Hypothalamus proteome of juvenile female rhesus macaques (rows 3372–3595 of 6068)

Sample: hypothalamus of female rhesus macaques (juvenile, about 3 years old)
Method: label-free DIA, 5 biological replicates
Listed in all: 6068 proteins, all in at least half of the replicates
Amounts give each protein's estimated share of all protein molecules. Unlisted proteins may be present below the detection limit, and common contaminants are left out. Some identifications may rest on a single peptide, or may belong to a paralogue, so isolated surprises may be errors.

id	protein_name	amount (ppm)
EGK_04022	Selenocysteine-specific elongation factor	8.8
ITGB4	Integrin beta	8.8
ICA1	Islet cell autoantigen 1	8.8
F6WLR7		8.8
F6ZEA3		8.8
EGK_08045	Arachidonate 15-lipoxygenase	8.8
EPS15	Epidermal growth factor receptor pathway substrate 15	8.8
CNNM2	Metal transporter	8.8
A0A1D5Q7Z2		8.8
RAB12	Ras-related protein Rab-12	8.8
EGK_18954	Transcription elongation factor	8.8
MRPS26	Small ribosomal subunit protein mS26	8.8
LACTB2	Endoribonuclease LACTB2	8.8
A0A1D5QUA2		8.8
ANKRD29	Ankyrin repeat domain 29	8.8
OGFR	Opioid growth factor receptor	8.8
A0A1D5QKS3		8.8
RIMS3	Regulating synaptic membrane exocytosis 3	8.8
GPCPD1	Glycerophosphocholine phosphodiesterase GPCPD1	8.8
DYNLT1	Dynein light chain Tctex-type 1	8.8
A0A1D5QXM6		8.8
A0A1D5R4U3		8.8
PI4K2A	4-hydroxy-2-oxoglutarate aldolase, mitochondrial	8.8
PRKCE	Protein kinase C epsilon type	8.8
DUSP23	Dual specificity protein phosphatase 23	8.8
F6PIR9		8.7
LACTB	Serine beta-lactamase-like protein LACTB, mitochondrial	8.7
RAB33A	small monomeric GTPase	8.7
USP47	Ubiquitin carboxyl-terminal hydrolase 47	8.7
STAT3	Signal transducer and activator of transcription	8.7
A0A1D5RK09		8.7
TAOK2	Serine/threonine-protein kinase TAO2	8.7
A0A1D5Q8U3		8.7
MRPL19	Large ribosomal subunit protein bL19m	8.7
TTC19	Tetratricopeptide repeat protein 19, mitochondrial	8.7
EGK_12521	Myocardin-related transcription factor B	8.7
LRRC8A	Volume-regulated anion channel subunit LRRC8A	8.7
PITPNC1	Cytoplasmic phosphatidylinositol transfer protein 1	8.7
MRPL38	Large ribosomal subunit protein mL38	8.7
F6ZWZ7		8.7
A0A1D5QJC4		8.7
A0A1D5QLS7		8.7
PIK3R1	Phosphatidylinositol 3-kinase regulatory subunit alpha	8.7
MRPL13	Large ribosomal subunit protein uL13m	8.7
PFAS	Phosphoribosylformylglycinamidine synthase	8.7
RPTOR	Regulatory-associated protein of mTOR	8.7
EGK_02625	Mitochondrial antiviral-signaling protein	8.7
ACSM5	medium-chain acyl-CoA ligase	8.7
HERC4	HECT-type E3 ubiquitin transferase	8.7
SURF1	SURF1-like protein	8.7
EFTUD2	116 kDa U5 small nuclear ribonucleoprotein component	8.7
PHYHD1	Phytanoyl-CoA dioxygenase domain-containing protein 1	8.6
RBBP4	RB binding protein 4, chromatin remodeling factor	8.6
RRAGC	Ras-related GTP-binding protein	8.6
HP1BP3	Heterochromatin protein 1-binding protein 3	8.6
DLG3	Discs large MAGUK scaffold protein 3	8.6
MRPS17	Small ribosomal subunit protein uS17m	8.6
DENND10	DENN domain containing 10	8.6
NUBP2	NUBP iron-sulfur cluster assembly factor 2, cytosolic	8.6
GUCY1A2	Guanylate cyclase soluble subunit alpha-2	8.6
WASH1	WAS protein family homolog 1	8.6
EGK_19349	Plectin	8.6
S1PR5	Sphingosine 1-phosphate receptor 5	8.6
TP53BP2	Tumor protein p53 binding protein 2	8.6
F7HET5		8.6
GNAL	Guanine nucleotide-binding protein G(olf) subunit alpha	8.6
NT5DC1	5'-nucleotidase domain-containing protein 1	8.6
RABGEF1	Rab5 GDP/GTP exchange factor	8.6
A0A1D5QQI2		8.6
EGK_03782	Sulfite oxidase, mitochondrial	8.6
ADAR	Double-stranded RNA-specific adenosine deaminase	8.5
GALK2	N-acetylgalactosamine kinase	8.5
TMED4	Transmembrane emp24 domain-containing protein 4	8.5
F7GQ51		8.5
A0A1D5QYT5		8.5
SNX9	Sorting nexin	8.5
F7FZR5		8.5
PCDH17	Protocadherin-17	8.5
DOCK4	Dedicator of cytokinesis protein 4	8.5
ARFGAP2	ADP-ribosylation factor GTPase-activating protein 2	8.5
EGK_10683	Hormone-sensitive lipase	8.5
IPO9	Importin 9	8.5
ADCYAP1	Pituitary adenylate cyclase-activating polypeptide	8.5
UGGT1	UDP-glucose ceramide glucosyltransferase-like 1	8.5
A0A1D5RHG6		8.5
MTHFR	Methylenetetrahydrofolate reductase	8.5
A0A1D5Q6A8		8.5
H9Z3K0		8.5
A0A1D5QGH4	Protein scribble homolog	8.5
A0A1D5QD62		8.5
SEC61B	Protein transport protein Sec61 subunit beta	8.5
ISCA1	Iron-sulfur cluster assembly 1 homolog, mitochondrial	8.5
A0A1D5RIY4		8.5
A0A1D5Q5I4		8.4
A0A1D5RAD9		8.4
ADSSL1	Adenylosuccinate synthetase isozyme 1	8.4
A0A1D5QXG4		8.4
CPT2	Carnitine O-palmitoyltransferase 2, mitochondrial	8.4
AMPD3	AMP deaminase	8.4
SPRYD7	SPRY domain-containing protein 7	8.4
NOCT	Nocturnin	8.4
NDN	Necdin	8.4
ARMC8	Armadillo repeat-containing protein 8	8.4
SYNRG	Synergin gamma	8.4
DGKQ	Diacylglycerol kinase	8.4
PHKA2	Phosphorylase b kinase regulatory subunit	8.4
HDDC2	HD domain containing 2	8.4
A0A1D5RD58		8.4
A0A1D5Q5W8		8.4
PNPT1	Polyribonucleotide nucleotidyltransferase 1, mitochondrial	8.4
EGK_02484	E3 ubiquitin-protein ligase	8.4
ATE1	Arginyl-tRNA--protein transferase 1	8.4
F6YLF6		8.3
DAG1	Dystroglycan 1	8.3
MIOS	GATOR2 complex protein MIOS	8.3
SEC61A2	Protein transport protein Sec61 subunit alpha isoform 2 isoform a	8.3
NUBPL	Iron-sulfur cluster transfer protein NUBPL	8.3
PITPNM3	PITPNM family member 3	8.3
GABRA3	Gamma-aminobutyric acid type A receptor subunit alpha3	8.3
MVD	Diphosphomevalonate decarboxylase	8.3
TBCEL	Tubulin-specific chaperone cofactor E-like protein	8.3
Q6H2Y0	Beta-actin	8.3
FLAD1	FAD synthase	8.3
MAST1	non-specific serine/threonine protein kinase	8.3
VPS18	Vacuolar protein sorting-associated protein 18 homolog	8.3
G7N3R7		8.3
A0A1D5QAY6		8.3
A0A1D5QA76		8.3
PARS2	Probable proline--tRNA ligase, mitochondrial	8.3
MARK1	Serine/threonine-protein kinase MARK1	8.3
RABGAP1	Rab GTPase-activating protein 1	8.3
TARS2	Threonine--tRNA ligase, mitochondrial	8.3
UNC13B	Unc-13 homolog B	8.3
SAA4	Serum amyloid A protein	8.3
F7CNH3		8.3
WDR41	WD repeat-containing protein 41	8.3
EGK_05436	Exocyst complex component	8.3
CLCN4	Chloride channel protein	8.3
A0A1D5QD48		8.3
PPP2R5A	Serine/threonine-protein phosphatase 2A 56 kDa regulatory subunit	8.3
L2HGDH	L-2-hydroxyglutarate dehydrogenase, mitochondrial	8.3
CUL7	Large ribosomal subunit protein uL2m	8.3
SRSF11	Serine and arginine rich splicing factor 11	8.3
A0A1D5RFW3		8.3
A0A1D5QRK9		8.2
A0A1D5QHI0		8.2
ARHGAP17	Rho GTPase-activating protein 17	8.2
IDE	Insulin-degrading enzyme	8.2
PTPMT1	Phosphatidylglycerophosphatase and protein-tyrosine phosphatase 1	8.2
RBM39	RNA binding motif protein 39	8.2
TIMM21	Mitochondrial import inner membrane translocase subunit Tim21	8.2
A0A1D5R4G0		8.2
MVB12B	Multivesicular body subunit 12B	8.2
A0A1D5R2V6		8.2
MRPS34	28S ribosomal protein S34, mitochondrial	8.2
ILK	Scaffold protein ILK	8.2
EGK_08523	Medium-chain acyl-CoA ligase ACSF2, mitochondrial	8.2
EGK_06115	Neuroblast differentiation-associated protein AHNAK	8.2
KATNAL1	Multifunctional fusion protein	8.2
EXOG	Nuclease EXOG, mitochondrial	8.2
MAGI2	Membrane-associated guanylate kinase, WW and PDZ domain-containing protein 2	8.1
OTUD6B	ubiquitinyl hydrolase 1	8.1
SMYD5	Protein-lysine N-trimethyltransferase SMYD5	8.1
F7DKI5		8.1
CLSTN3	Calsyntenin-3	8.1
NARS2	Asparaginyl-tRNA synthetase	8.1
A0A1D5RAT4		8.1
GGH	folate gamma-glutamyl hydrolase	8.1
SSH3	protein-serine/threonine phosphatase	8.1
CNOT1	CCR4-NOT transcription complex subunit 1	8.1
A0A1D5Q0J0		8.1
A0A1D5QTZ1		8.1
VPS13A	Vacuolar protein sorting 13 homolog A	8.1
BAX	Apoptosis regulator BAX	8.1
ARHGEF6	Rho guanine nucleotide exchange factor 6	8.1
A0A1D5RFP2		8.1
KCNA2	Potassium voltage-gated channel subfamily A member 2	8.1
DIP2C	Disco-interacting protein 2 homolog C	8.1
LOC716161	Protein SCO2 homolog, mitochondrial	8
WLS	Wnt ligand secretion mediator	8
SRGAP2	SLIT-ROBO Rho GTPase-activating protein 2	8
LPCAT1	Lysophosphatidylcholine acyltransferase 1	8
LUM	Lumican	8
EGK_19777	ATP-dependent RNA helicase SUPV3L1, mitochondrial	8
STYXL1	Serine/threonine/tyrosine interacting like 1	8
BGN	Biglycan	8
FMN2	Formin-2	8
CPNE4	Copine-4	8
DRG1	Developmentally regulated GTP binding protein 1	8
CARTPT	Cocaine- and amphetamine-regulated transcript protein	8
GIMAP4	GTPase, IMAP family member 4	8
F6V489		8
STAR	U6 snRNA-associated Sm-like protein LSm1	8
KCNIP4	Kv channel-interacting protein 4	8
NUDT17	Nudix hydrolase 17	8
A0A1D5QMX0		8
PKIA	cAMP-dependent protein kinase inhibitor	8
EGK_02794	Armadillo repeat protein deleted in velo-cardio-facial syndrome	8
PREX1	Phosphatidylinositol 3,4,5-trisphosphate-dependent Rac exchanger 1 protein	8
EGK_12262	UBX domain-containing protein 7	8
ATL3	Atlastin GTPase 3	8
KCTD4	Potassium channel tetramerization domain containing 4	7.9
GJC2	Gap junction protein	7.9
ITPR1	Inositol 1,4,5-trisphosphate receptor	7.9
MAIP1	Matrix AAA peptidase interacting protein 1	7.9
A0A1D5R1Z9		7.9
LRBA	Lipopolysaccharide-responsive and beige-like anchor protein	7.9
STRN4	Striatin-4	7.9
C12H2orf88	Small membrane A-kinase anchor protein	7.9
ADCK1	AarF domain-containing protein kinase 1	7.9
RPS24	40S ribosomal protein S24	7.9
F7GYA0		7.9
DESI1	Desumoylating isopeptidase 1	7.9
COMMD10	COMM domain containing 10	7.9
APOBEC2	mRNA(cytosine(6666)) deaminase	7.9
A0A1D5QGA4		7.9
GIPC1	GIPC PDZ domain containing family member 1	7.9
SLC5A3	Sodium/myo-inositol cotransporter	7.9
NAT14	Probable N-acetyltransferase 14	7.9
CCDC50	Coiled-coil domain containing 50	7.8
ACAD11	Acyl-CoA dehydrogenase family member 11	7.8
SIK3	Serine/threonine-protein kinase SIK3	7.8
A0A1D5QSQ9		7.8
EGK_08937	Sidekick cell adhesion molecule 2	7.8